Title: Cavia porcellus CSRP2, Uncharacterized protein

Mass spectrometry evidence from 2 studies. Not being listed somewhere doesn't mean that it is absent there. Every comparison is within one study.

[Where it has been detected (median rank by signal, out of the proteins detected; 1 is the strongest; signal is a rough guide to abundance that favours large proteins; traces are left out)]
sclera | no. 940 of 6100 (1 study)
choroid | no. 1100 of 6700 (1 study)
retina | no. 2500 of 6600 (1 study)

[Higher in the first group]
aortic constriction plus isoproterenol heart failure vs sham control — left ventricle free wall of guinea pig hearts — 1.6x (n=4)